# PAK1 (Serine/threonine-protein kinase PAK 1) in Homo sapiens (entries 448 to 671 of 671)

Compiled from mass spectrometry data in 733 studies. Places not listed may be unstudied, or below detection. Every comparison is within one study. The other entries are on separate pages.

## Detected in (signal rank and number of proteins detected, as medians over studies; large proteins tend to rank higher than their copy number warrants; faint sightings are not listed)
• glioblastoma cells | rank 4800 of 7200 (3 studies, 2900 to 5200)
• KYSE-270 cells | rank 5200 of 8300 (1 study)
• NCI-H2030 cells | rank 5200 of 7900 (1 study)
• foreskin fibroblasts | rank 5000 of 7200 (1 study)
• SEM cells | rank 5400 of 8100 (1 study)
• LM2 cells | rank 5100 of 7400 (1 study)

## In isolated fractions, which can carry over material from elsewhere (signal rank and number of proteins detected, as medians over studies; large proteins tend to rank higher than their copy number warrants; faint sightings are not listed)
• brain, total lysate | rank 130 of 1100 (1 study)
• angular gyrus, sarkosyl-insoluble fraction | rank 360 of 4000 (1 study)
• frontal cortex, aggregate-depleted supernatant | rank 240 of 1500 (1 study)
• white matter, extracellular vesicles | rank 390 of 3500 (1 study)
• MDA-MB-231 cells, extracellular vesicles | rank 310 of 2000 (1 study)
• Brodmann area 39 cortex, sarkosyl-insoluble fraction | rank 270 of 1200 (1 study)
• cerebral cortex, synaptoneurosomes | rank 600 of 5400 (1 study)
• brain, sarkosyl-insoluble fraction | rank 470 of 2500 (1 study)
• brain, extracellular vesicles | rank 500 of 2400 (2 studies, 380 to 630)
• HBEC34-KT cells, culture medium | rank 1100 of 5000 (1 study)
• hippocampus, RIPA buffer extract | rank 1200 of 4200 (1 study)
• fibroblasts, cytosol | rank 1500 of 6100 (1 study)
• angular gyrus, Sarkosyl-soluble fraction | rank 1200 of 4000 (1 study)
• hippocampus, lysis buffer extract | rank 1300 of 4300 (1 study)
• fibroblasts, cytosol (Homo sapiens with Murine respirovirus) | rank 1500 of 5900 (1 study)
• LS1034 cells, culture medium | rank 1500 of 5700 (1 study)
• spinal cord, synaptoneurosomes | rank 1500 of 5500 (1 study)
• LAPC-4 cells, extracellular vesicles | rank 1600 of 5600 (1 study)
• HEK293F cells, cytoplasm | rank 1600 of 5700 (1 study)

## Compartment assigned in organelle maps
• cytosol | HEK293 cells, SGBS preadipocytes, A549 cells

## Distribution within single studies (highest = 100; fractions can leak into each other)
• large intestine cancer cell lines 100, haematopoietic and lymphoid cancer cell lines 90, kidney cancer cell lines 83, biliary tract cancer cell lines 83, down to central nervous system cancer cell lines 40
• HCC1569 cells 100, MCF7 cells 66, HCC70 cells 66, HCC1954 cells 44, down to LCC2 cells 17
• T47D cells 100, MDA-MB-157 cells 95, MCF7 cells 68, HCC38 cells 66, down to HCC1419 cells 25
• SUM185PE cells 100, MDA-MB-231 cells 72, HCC1937 cells 58, HCC2157 cells 53, down to MDA-MB-453 cells 34
• induced pluripotent stem cells 100, embryoid bodies 95, foreskin fibroblasts 28
• HT-29 cells 100, induced pluripotent stem cells 78, RKO cells 50
• embryonic stem cells 100, embryoid bodies 80, foreskin fibroblasts 53
• SKM-1 cells 100, SD-1 cells 77, KG-1a cells 46, OCI-AML2 cells 33, down to UT-7 cells 2
• COG-LL-394h cells 100, SUP-B15 cells 92, CCRF-SB cells 91, MHH-CALL-3 cells 90, down to PEER cells 19
• TT cells 100, COR-L24 cells 73, KYSE-270 cells 15, SU.86.86 cells 14
• embryonic stem cells 100, 2102Ep cells 60, foreskin fibroblasts 12
• MKN cells 100, NUGC cells 20
• induced pluripotent stem cells 100, iPSC-derived endothelial cells 21
• U2OS cells 100, RPE1 cells 80, HCT116 cells 67, HEK293T cells 58
• HuH-1 cells 100, Huh7 cells 84, Hep3B cells 83, SNU-387 cells 80, down to HepG2 cells 37
• SK-MEL-147 cells 100, NCI-H1975 cells 77, Jurkat cells 67, A431 cells 60, down to SK-MEL-2 cells 8
• Panc 10.05 cells 100, AsPC-1 cells 67, PANC-1 cells 66, HPAC cells 64, down to MIA PaCa-2 cells 41
• Jurkat cells 100, GAMG cells 73, HEK293 cells 49, U2OS cells 40, down to MCF7 cells 4
• HuH-1 cells 100, Huh7 cells 84, Hep3B cells 82, SNU-387 cells 79, down to HepG2 cells 37
• NCI-H1975 cells culture medium 100, NCI-H23 cells culture medium 71, NCI-H1437 cells culture medium 48
• NIH:OVCAR-3 cells 100, KURAMOCHI cells 15, JHOC-5 cells 14, CaOV3 cells 13, down to IGROV1 cells 4
• fractions of neural stem cells: cytosol 100, whole 88, nucleus 27
• NOMO-1 cells 100, K562 cells 35, MOLM-16 cells 30

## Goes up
• adrenocortical tumour vs normal adrenal tissue [adrenal gland tissue from children]: 1.5x (n=32)
• EBV infection (4 days) vs uninfected [primary B cells isolated from human peripheral blood and cultured]: 1.5x (n=3)
• EBV infection (7 days) vs uninfected [primary B cells isolated from human peripheral blood and cultured]: 2.5x (n=3)
• EBV infection (14 days) vs uninfected [primary B cells isolated from human peripheral blood and cultured]: 3.1x (n=3)
• EBV infection (28 days) vs uninfected [primary B cells isolated from human peripheral blood and cultured]: 2.8x (n=3)
• triple-negative breast tumor vs matched adjacent non-tumor tissue [surgically resected breast tissue from patients with triple-negative breast cancer]: 1.6x (n=9)
• SARS-CoV-2 infection (24 h) vs mock [human Calu-3 cells]: 1.5x (n=3)
• day 70 vs day 0 of differentiation [human cerebral organoids derived from stem cells]: 1.4x (n=4)
• 14 days of differentiation (PBS) vs undifferentiated [human neural stem cells differentiated in culture for 14 days vs human neural stem cells in culture]: 2.4x (n=3)
• MRPS31 knockout vs wild type [human HEK293 cells]: 1.9x (n=4)
• ATP5MG-tFT expression vs no fusion protein [human HEK293 Flp-In T-REx cells]: quantified only in ATP5MG-tFT (n=4)
• day 11 vs day 7 of culture [human hematopoietic stem cells cultured ex vivo]: quantified only in Day 11 (n=4)
• venetoclax-azacitidine resistant subline vs parental [human HL-60 acute myeloid leukemia cells]: 3.8x (n=4)
• replicative senescent vs proliferative [NP-40-insoluble fraction of human IMR90 lung fibroblasts]: 2.1x (n=4)
• replicative senescent vs proliferative, both ATP-supplemented [NP-40-insoluble fraction of human IMR90 lung fibroblasts]: 1.8x (n=4)
• replicative senescence vs proliferative cells [human IMR90 lung fibroblasts]: 1.5x (n=4)
• day 15 vs day 9 of differentiation [human iPSC-derived NGN2-induced glial-free excitatory neurons (igNeurons) differentiated from iPSCs]: 1.5x (n=3)
• iPSC 201B7 vs parental dermal fibroblasts [human induced pluripotent stem cells 201B7 vs human dermal fibroblasts HDF1388 in culture]: 4.8x (n=3)
• IFNγ plus LPS (48 h) vs untreated [macrophages differentiated from human induced pluripotent stem cells]: 2x (n=3)
• IFNγ plus LPS vs IL-4 (48 h) [macrophages differentiated from human induced pluripotent stem cells]: 1.8x (n=3)
• day 10 of neuronal differentiation vs undifferentiated iPSCs [human KOLF2.1J iPSCs differentiated into neurons in culture]: 1.6x (n=5)
• day 14 of neuronal differentiation vs undifferentiated iPSCs [human KOLF2.1J iPSCs differentiated into neurons in culture]: 1.9x (n=5)
• day 21 of neuronal differentiation vs undifferentiated iPSCs [human KOLF2.1J iPSCs differentiated into neurons in culture]: 2.1x (n=5)
• day 28 of neuronal differentiation vs undifferentiated iPSCs [human KOLF2.1J iPSCs differentiated into neurons in culture]: 2.6x (n=5)
• basal-out suspension culture vs Matrigel culture, both in differentiation medium for 6 days [human jejunal enteroids derived from adult stem cells]: 1.5x (n=4)
• apical-out suspension culture vs Matrigel culture, both in differentiation medium for 6 days [human jejunal enteroids derived from adult stem cells]: 2.8x (n=4)
• differentiation day 3 (72 h) vs proliferating myoblasts (day -1) [immortalized human KM155C25 skeletal muscle satellite cells]: 1.3x (n=3)
• hepatocellular carcinoma tumor vs adjacent non-tumor tissue [liver tissue from patients with hepatocellular carcinoma]: 3.2x (n=124)
• lymphocyte-rich hepatocellular carcinoma vs adjacent normal tissue [formalin-fixed paraffin-embedded liver tissue from patients with hepatocellular carcinoma]: 2.5x (n=13)
• day 15 of differentiation vs day 0, wild type [human LUHMES cells differentiated towards neurons in culture]: 14x (n=3)
• TGF-β1 (10 days) vs untreated [human MCF10A cells]: 1.3x (n=2)
• long-term estrogen-deprived (LTED) vs parental, both serum-starved and unstimulated [human MCF7 breast cancer cells]: 4.7x (n=3)
• long-term estrogen-deprived (LTED) cells in their own estrogen-free medium vs parental cells in normal medium [human MCF7 breast cancer cells]: 4.6x (n=3)
• long-term estrogen deprivation vs parental regular medium [human MCF7 breast cancer cells]: 4.6x (n=3)
• cisplatin-resistant vs cisplatin-sensitive [human MDA-MB-231 triple-negative breast cancer cells]: 1.6x (n=3)
• palbociclib (7 days) vs DMSO, in serum-containing medium [human MDA-MB-231 breast cancer cells]: 1.3x (n=2)
• radioresistant vs parental (radiosensitive) [human MDA-MB-231 triple-negative breast cancer cells]: 2.2x (n=3)
• IGF1 supplementation vs none, day 10 of differentiation [primary human myotubes differentiated in culture from skeletal muscle myoblasts in serum-free medium]: 1.6x (n=4)
• 3D neurosphere culture vs 2D monolayer culture [iPSC-derived neural stem cells from human donors]: 1.5x (n=5)
• STAU1 knockdown vs control [human RD embryonal rhabdomyosarcoma cells]: 4.8x (n=3)
• day 18 vs day 0 of neuronal induction, 2D culture [human ReNcell neural stem cells differentiated into neurons]: 1.6x (n=2)
• day 18 vs day 0 of neuronal induction, 3D culture [human ReNcell neural stem cells differentiated into neurons]: 2x (n=2)
• palbociclib alone (enlarged) vs palbociclib plus Torin1 for 6 days [human RPE1 cells arrested in G1 with palbociclib]: 1.5x (n=3)
• enlarged cells vs contact-inhibited cells, both in palbociclib for 6 days [human RPE1 cells arrested in G1 with palbociclib]: 1.3x (n=3)
• differentiated vs undifferentiated, wild type [human SH-SY5Y neuroblastoma cells]: 1.9x (n=3)
• FT671 vs DMSO, undifferentiated [human SH-SY5Y neuroblastoma cells]: 2x (n=3)
• differentiation for 10 days vs undifferentiated, wild type [human SH-SY5Y neuroblastoma cells]: 1.6x (n=3)
• leiomyosarcoma vs undifferentiated pleomorphic sarcoma [formalin-fixed paraffin-embedded soft tissue sarcoma tumours from patients]: 1.8x (n=10)
• SW620 vs SW480 cells [human SW620 colorectal adenocarcinoma cells vs human SW480 colorectal adenocarcinoma cells]: 2x (n=3)

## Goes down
• CR-1-31-B (10 nM, 36 h) vs DMSO [human A375 melanoma cells]: 1.7x (n=4)
• Alzheimer's disease vs age-matched controls [angular gyrus of human brain, sarkosyl-insoluble fraction]: 1.6x (n=44)
• osteogenic induction for 14 days vs growth medium (day 0), control shRNA cells [human ASC/TERT1 adipose-derived mesenchymal stem cells carrying a control shRNA vector]: 1.5x (n=3)
• FBL knockdown vs scrambled control, 48 h [cultured human cells]: 1.5x (n=3)
• FBL knockdown vs scrambled control, 96 h [cultured human cells]: 1.8x (n=3)
• 60 days of differentiation vs undifferentiated stem cells [human neocortex-derived neuroepithelial stem cell cultures]: 4.7x (n=3)
• rosiglitazone vs solvent control [adipocytes differentiated in culture from stromal vascular fraction cells of human subcutaneous adipose tissue]: 2.3x (n=7)
• toxic epidermal necrolysis vs healthy skin [pan-cytokeratin-positive keratinocytes laser-microdissected from FFPE skin biopsies of people]: 1.7x (n=5)
• Barrett's esophagus vs normal esophagus [esophageal biopsies from humans]: 2.3x (n=5)
• TGFB1 (10 ng/mL, 48 h) vs untreated [human HCCLM3 hepatocellular carcinoma cells]: 1.5x (n=3)
• MLN4924 vs DMSO in cysteine-free medium [human HEK293T cells]: 1.5x (n=4)
• day 12 of hepatogenic differentiation vs day 0 undifferentiated [human induced pluripotent stem cells undergoing hepatogenic differentiation]: 2.1x (n=4)
• day 12 of HC3X differentiation vs day 0 undifferentiated [human induced pluripotent stem cells undergoing hepatogenic differentiation]: 1.7x (n=4)
• day 20 of HC3X differentiation vs day 0 undifferentiated [human induced pluripotent stem cells undergoing hepatogenic differentiation]: 2.2x (n=4)
• Inflachromene (5 days) vs untreated [proliferative early-passage human IMR90 lung fibroblasts]: 1.6x (n=3)
• day 1 vs day 0 of neuronal differentiation [H9 human embryonic stem cells differentiating into induced neurons by NGN2 induction]: 1.6x (n=2)
• day 2 vs day 0 of neuronal differentiation [H9 human embryonic stem cells differentiating into induced neurons by NGN2 induction]: 2.1x (n=2)
• day 4 vs day 0 of neuronal differentiation [H9 human embryonic stem cells differentiating into induced neurons by NGN2 induction]: 2.9x (n=2)
• day 6 vs day 0 of neuronal differentiation [H9 human embryonic stem cells differentiating into induced neurons by NGN2 induction]: 3.4x (n=2); this study has 3 more such comparisons
• 9 days of differentiation vs undifferentiated iPSCs [human iPSC-derived NGN2-induced glial-free excitatory neurons (igNeurons) differentiated from iPSCs]: 1.6x (n=3)
• day 60 vs day 5 of maturation, wild type [human iPSC-derived cardiomyocytes]: 6.4x (n=3)
• day 60 vs day 5 of maturation, cTnC D65A mutant [human iPSC-derived cardiomyocytes]: 4.2x (n=3)
• iPSC-derived endothelial cells (day 21) vs undifferentiated iPSCs [human iPSC-derived endothelial cells vs human induced pluripotent stem cells]: 4.7x (n=3)
• day 3 vs day 0 of doxycycline-induced NGN3 differentiation [human NGN3-inducible iPSC-derived neurons (NGN3m line) differentiated in culture]: 1.8x (n=3)
• day 5 vs day 0 of doxycycline-induced NGN3 differentiation [human NGN3-inducible iPSC-derived neurons (NGN3m line) differentiated in culture]: 2.2x (n=3)
• day 4 of differentiation vs day 0 iPSCs [human Ff-I01 iPSCs differentiated into hepatocyte-like cells in 2D culture]: 3x (n=2)
• day 7 of differentiation vs day 0 iPSCs [human Ff-I01 iPSCs differentiated into hepatocyte-like cells in 2D culture]: 5.4x (n=3)
• day 9 of differentiation vs day 0 iPSCs [human Ff-I01 iPSCs differentiated into hepatocyte-like cells in 2D culture]: 3.3x (n=3)
• day 11 of differentiation vs day 0 iPSCs [human Ff-I01 iPSCs differentiated into hepatocyte-like cells in 2D culture]: 2.6x (n=3); this study has 3 more such comparisons
• chronic BRAF-inhibitor resistant vs parental, both DMSO-treated [human K029A melanoma cells]: 1.3x (n=3)
• hepatocellular carcinoma vs intrahepatic cholangiocarcinoma on normal liver [fresh-frozen tumour tissue from patients with liver or bile duct cancers]: 4.7x (n=6)
• LNCaP prostate cancer cells vs benign RWPE-1 cells, both in MEM [human LNCaP prostate cancer cells vs human RWPE-1 benign prostate epithelial cells]: 3x (n=3)
• M2 macrophages vs monocytes [monocyte-derived myeloid cells from healthy human blood donors vs monocytes from healthy human blood donors]: 2.1x (n=3)
• day 10 vs day 1 of differentiation, without IGF1 [primary human myotubes differentiated in culture from skeletal muscle myoblasts in serum-free medium]: 1.8x (n=4)
• ALKAL2 with lorlatinib vs ALKAL2 alone, 24 h [human NB1 neuroblastoma cells]: 1.4x (n=2)
• 500 nM brequinar (7 days) vs DMSO [human PaTu-8902 pancreatic cancer cells]: 1.4x (n=3)
• chronic vs acute stimulation at day 6 [in vitro stimulated primary human T cells]: 3.1x (n=3)
• chronic vs acute stimulation at day 8 [in vitro stimulated primary human T cells]: 3.8x (n=3)
• semantic dementia vs non-demented controls [laser-microdissected grey matter of temporal cortex from human post-mortem brain]: 1.7x (n=22)
• Semliki Forest virus infection vs mock [human THP-1 cells]: 1.6x (n=4)
• 2% DMSO vs N2B27 medium without DMSO [human naive pluripotent stem cells differentiated in 2D culture toward trophectoderm]: 2x
• etoposide-resistant WERI-ETOR vs parental WERI-RB1 [human WERI-RB1 retinoblastoma cells]: 2.1x (n=5)

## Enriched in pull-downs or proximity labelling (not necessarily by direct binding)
• EGFP-MAST1 truncation mast27 pull-down vs EGFP alone [GFP-Trap pull-downs from human HEK293 cells overexpressing EGFP-tagged constructs]: 17x (n=3)
• EGFP-MAST1 truncation mast116 pull-down vs EGFP alone [GFP-Trap pull-downs from human HEK293 cells overexpressing EGFP-tagged constructs]: 15x (n=3)
• EGFP-MAST1 truncation mast168 pull-down vs EGFP alone [GFP-Trap pull-downs from human HEK293 cells overexpressing EGFP-tagged constructs]: 16x (n=3)
• FLAG-SCRIB pull-down vs control pull-down [anti-FLAG pull-downs from human HEK293T cells]: 3400x (n=9)
• XO44 probe vs no probe [XO44 kinase-probe pull-downs from human HEK293T cells]: quantified only in probe only (n=2)
• probe XO44 (2 µM, 1 h) vs DMSO [probe-labelled proteins enriched by NeutrAvidin pull-down from human Jurkat cells]: 3.6x (n=3)
• XO44 probe vs DMSO without probe [streptavidin pull-downs from human MV4-11 cells]: quantified only in MV4-11 XO44 (n=2)
• XO44 probe vs no-probe vehicle [XO44 probe pull-downs from human MV4-11 cells]: quantified only in Probe only (n=2)

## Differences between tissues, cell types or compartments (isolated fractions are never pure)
• embryonal carcinoma cells vs foreskin fibroblasts [Homo sapiens]: 5.5x higher (n=3)
• density fraction 4 (endo-lysosomal-enriched EVs) vs fraction 1 (plasma membrane-enriched EVs) [extracellular vesicles isolated by density gradient from postmortem brain tissue of individuals with Alzheimer's disease]: 1.9x lower (n=8)
• density fraction 7 (mitochondria-enriched EVs) vs fraction 4 (endo-lysosomal-enriched EVs) [extracellular vesicles isolated by density gradient from postmortem brain tissue of individuals with Alzheimer's disease]: 2.1x lower (n=8)
• density fraction 8 vs fraction 1 [extracellular vesicles isolated by density gradient from postmortem brain tissue of individuals with Alzheimer's disease]: 3.9x lower (n=5)
• nucleus vs cytosol, resting cells [Homo sapiens CD4+ T cells]: 3.9x lower (n=3)
• membrane/organelle fraction vs cytosol, resting cells [Homo sapiens CD4+ T cells]: 3.3x lower (n=3)
• isolated cerebral vessels vs bulk cortical tissue [cortical brain tissue of healthy adult humans]: 12x lower (n=4)
• embryonic stem cells vs foreskin fibroblasts [Homo sapiens]: 7.8x higher (n=3)
• fibroblasts vs embryonic stem cells [Homo sapiens]: 2.5x lower (n=3)
• fibroblasts vs iPSCs [Homo sapiens]: 3.6x lower (n=3)
• foreskin fibroblasts vs H9 embryonic stem cells [Homo sapiens]: 1.4x lower (n=3)
• foreskin fibroblasts vs HS980 embryonic stem cells [Homo sapiens]: 1.9x lower (n=3)
• tumor cell regions vs cancer-associated fibroblast regions [Homo sapiens]: 3.6x higher (n=3)
• nuclear fraction vs cytoplasmic fraction [Homo sapiens HEK293F cells]: 6.8x lower (n=4)
• HepG2 cells vs PH5CH hepatocytes [Homo sapiens]: 1.7x lower (n=3)
• HLE cells vs PH5CH hepatocytes [Homo sapiens]: 1.6x lower (n=3)
• HT-29 cells vs iPSCs [Homo sapiens]: 1.3x higher (n=3)
• HUVECs vs iPSCs [Homo sapiens]: quantified only in iPSC (n=3)
• hiPS cells vs HEK293 cells, both carrying inducible KRAB-dCas9 [Homo sapiens]: 8.3x higher (n=3)
• neurites vs somata, wild-type ZNF804A [Homo sapiens iPSC-derived cortical neurons]: 1.7x higher (n=5)
• KURAMOCHI vs NIHOVCAR3 cells [Homo sapiens]: 6.7x lower (n=6)
• nucleus vs whole cell input [human neural stem cells]: 2.7x lower (n=4)
• nucleus vs cytosol [human neural stem cells]: 3.5x lower (n=4)
• ductal organoids vs exocrine tissue [Homo sapiens]: 3.6x higher (n=2)
• PC3 vs 22RV1 cells, both vehicle controls in full medium [Homo sapiens]: 12x lower (n=2)
• RKO cells vs iPSCs [Homo sapiens]: 1.5x lower (n=3)

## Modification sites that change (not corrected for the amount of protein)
• K63 acetylation (Q13153): catalytically inactive HDAC2 transgene vs wild type [human HAP1 cells]: 1.8x higher (n=3)
• K63 acetylation (Q13153): KANSL2 knockout vs wild type [human JJN3 multiple myeloma cells]: 1.4x higher (n=4)
• S144 phosphorylation (Q13153): 30 min anti-IgM stimulation vs unstimulated, both with DMSO solvent [human BL-2 Burkitt lymphoma cells]: 1.4x lower (n=2)
• S144 phosphorylation (Q13153): PIM3 overexpression vs control [human liver cancer cells]: 1.7x higher (n=3)
• S144 phosphorylation (Q13153): long-term estrogen-deprived (LTED) vs parental, both serum-starved and unstimulated [human MCF7 breast cancer cells]: 12x higher (n=3)
• S144 phosphorylation (Q13153): vvDD-IL2 vaccinia virus infection vs mock [human PANC-1 pancreatic carcinoma cells]: 1.7x lower (n=4)
• S144 phosphorylation (Q13153): SCF (8 min) vs untreated [human skin-derived mast cells cultured from skin]: 2.1x higher (n=3)
• S144 phosphorylation (Q13153): SCF (30 min) vs untreated [human skin-derived mast cells cultured from skin]: 1.8x higher (n=3)
• S144 phosphorylation (Q13153): SCF (8 min) vs untreated [human skin-derived mast cells cultured from foreskin tissue]: 2.1x higher (n=3)
• S144 phosphorylation (Q13153): SCF (30 min) vs untreated [human skin-derived mast cells cultured from foreskin tissue]: 1.8x higher (n=3)
• S144 phosphorylation (Q13153): LB-100 (4 µM, 12 h) vs untreated [human SW-480 colorectal adenocarcinoma cells]: 1.9x higher (n=4)
• S144 phosphorylation (Q13153): 100 nM trametinib (2 h) vs DMSO [human WM239a melanoma cells stably transfected with empty vector]: 6.7x lower (n=4)
• S174 phosphorylation (Q13153): Salmonella infection (30 min) vs uninfected [human HCT116 cells]: 1.7x lower (n=3)
• S204 phosphorylation (Q13153): 10% serum (10 min) vs untreated [human cardiac myocytes (HCM) in culture]: 1.8x higher (n=4)
• S204 phosphorylation (Q13153): 10% serum (10 min) vs untreated [human DLD-1 cells]: 1.7x higher (n=4)
• S204 phosphorylation (Q13153): 10% serum (10 min) vs untreated [human HepG2 cells]: 3.4x higher (n=4)
• S204 phosphorylation (Q13153): SCF (8 min) vs untreated [human skin-derived mast cells cultured from skin]: 2.8x higher (n=3)
• S204 phosphorylation (Q13153): SCF (30 min) vs untreated [human skin-derived mast cells cultured from skin]: 4.1x higher (n=3)
• S204 phosphorylation (Q13153): SCF (8 min) vs untreated [human skin-derived mast cells cultured from foreskin tissue]: 2.8x higher (n=3)
• S204 phosphorylation (Q13153): SCF (30 min) vs untreated [human skin-derived mast cells cultured from foreskin tissue]: 4.1x higher (n=3)
• S220 phosphorylation (Q13153): DYRK1A(WT)-SFB overexpression vs parental [human RPE-1 retinal pigment epithelial cells]: 1.8x lower (n=4)
• S220 phosphorylation (Q13153): kinase-dead DYRK1A(K188R)-SFB vs wild-type DYRK1A-SFB overexpression [human RPE-1 retinal pigment epithelial cells]: 1.7x higher (n=4)
• S220 phosphorylation (Q13153): SCF (8 min) vs untreated [human skin-derived mast cells cultured from skin]: 2.4x higher (n=3)
• S220 phosphorylation (Q13153): SCF (8 min) vs untreated [human skin-derived mast cells cultured from foreskin tissue]: 2.4x higher (n=3)
• S223 phosphorylation (Q13153): MRTX1257 (24 h) vs DMSO [human NCI-H358 lung cancer cells]: 1.4x higher (n=4)
• S223 phosphorylation (Q13153): vvDD-IL2 vaccinia virus infection vs mock [human PANC-1 pancreatic carcinoma cells]: 1.4x higher (n=4)
• S223 phosphorylation (Q13153): SCF (8 min) vs untreated [human skin-derived mast cells cultured from skin]: quantified only in SCF 8 min (n=3)
• S223 phosphorylation (Q13153): SCF (30 min) vs untreated [human skin-derived mast cells cultured from skin]: quantified only in SCF 30 min (n=3)
• S223 phosphorylation (Q13153): SCF (8 min) vs untreated [human skin-derived mast cells cultured from foreskin tissue]: quantified only in SCF 8 min (n=3)
• S223 phosphorylation (Q13153): SCF (30 min) vs untreated [human skin-derived mast cells cultured from foreskin tissue]: quantified only in SCF 30 min (n=3)
• S223 phosphorylation (Q13153): lipid-tethered Siglec-9 glycopolypeptide vs vehicle, both with LPS for 5 min [CMAS knockout THP-1 macrophages stimulated with LPS]: 1.4x higher (n=3)
• S422 phosphorylation (Q13153): 10% serum (10 min) vs untreated [human MIA PaCa-2 cells]: 2.6x lower (n=4)
• T185 phosphorylation (Q13153): SARS-CoV-2 infection (24 h) vs mock [human A549-ACE2 cells]: 2.3x higher (n=3)
• T212 phosphorylation (Q13153): 30 min anti-IgM stimulation vs unstimulated, both with DMSO solvent [human BL-2 Burkitt lymphoma cells]: 1.4x higher (n=2)
• T212 phosphorylation (Q13153): 10% serum (10 min) vs untreated [human BT-474 cells]: 2x higher (n=4)
• T212 phosphorylation (Q13153): 10% serum (10 min) vs untreated [human cardiac myocytes (HCM) in culture]: 2.9x higher (n=4)
• T212 phosphorylation (Q13153): 10% serum (10 min) vs untreated [human HaCaT cells]: 1.7x higher (n=4)
• T212 phosphorylation (Q13153): 10% serum (10 min) vs untreated [human MIA PaCa-2 cells]: 1.7x higher (n=4)
• T212 phosphorylation (Q13153): 10% serum (10 min) vs untreated [human ML-1 cells]: 2.1x higher (n=4)
• T212 phosphorylation (Q13153): kinase-dead DYRK1A(K188R)-SFB vs wild-type DYRK1A-SFB overexpression [human RPE-1 retinal pigment epithelial cells]: 2.3x higher (n=4)
• T212 phosphorylation (Q13153): SCF (8 min) vs untreated [human skin-derived mast cells cultured from skin]: 5.5x higher (n=3)
• T212 phosphorylation (Q13153): SCF (30 min) vs untreated [human skin-derived mast cells cultured from skin]: 8.5x higher (n=3)
• T212 phosphorylation (Q13153): SCF (8 min) vs untreated [human skin-derived mast cells cultured from foreskin tissue]: 5.5x higher (n=3)
• T212 phosphorylation (Q13153): SCF (30 min) vs untreated [human skin-derived mast cells cultured from foreskin tissue]: 8.5x higher (n=3)
• T212 phosphorylation (Q13153): LB-100 (4 µM, 12 h) vs untreated [human SW-480 colorectal adenocarcinoma cells]: 2.2x higher (n=4)
• T225 phosphorylation (Q13153): 8 days vs 0 min of differentiation [human pluripotent stem cells differentiating into cerebral organoids]: 1.5x lower (n=4)
• T230 phosphorylation (Q13153): DYRK1B-SFB overexpression (doxycycline, 36 h) vs DYRK1B control line [human RPE1 epithelial cells]: 1.7x lower (n=2)
• T423 phosphorylation (Q13153): 10% serum (10 min) vs untreated [human cardiac myocytes (HCM) in culture]: 4.7x higher (n=4)
• T423 phosphorylation (Q13153): 10% serum (10 min) vs untreated [human DLD-1 cells]: 2.4x higher (n=4)
• T423 phosphorylation (Q13153): 10% serum (10 min) vs untreated [human HaCaT cells]: 220x lower (n=4)